# oapA – origin-associated GTP-binding protein OapA, Haloferax volcanii

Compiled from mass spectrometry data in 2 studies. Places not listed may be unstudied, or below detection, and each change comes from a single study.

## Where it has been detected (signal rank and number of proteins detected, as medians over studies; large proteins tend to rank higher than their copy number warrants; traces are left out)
• cultured cells: no. 1100 of 2200 (1 study)

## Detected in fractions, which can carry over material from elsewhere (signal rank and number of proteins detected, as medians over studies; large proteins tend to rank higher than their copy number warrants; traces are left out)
• cultured cells, membranes: no. 320 of 2200 (1 study)
• cultured cells, soluble fraction: no. 330 of 2200 (1 study)